**Small molecules in a culture extract of a soil Erwinia endophytica isolate**

Researchers grew a soil bacterium from Wisconsin, assigned to Erwinia endophytica, a member of the Enterobacterales, in a small liquid culture. They extracted the culture with methanol by solid-phase extraction and analysed it by LC-MS/MS. Compounds were named by spectral library matching.

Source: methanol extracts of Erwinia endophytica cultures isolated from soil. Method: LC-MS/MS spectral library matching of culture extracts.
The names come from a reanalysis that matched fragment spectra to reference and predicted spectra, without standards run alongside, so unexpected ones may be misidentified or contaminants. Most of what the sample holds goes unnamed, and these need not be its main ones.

- C10:0 N-Acyl arginine
- cyclo(Tyr-Pro)
- Lumichrome

The matches include the cyclic dipeptide cyclo(Tyr-Pro), lumichrome, a riboflavin breakdown product, and a C10 N-acyl arginine whose exact structure rests on a library match.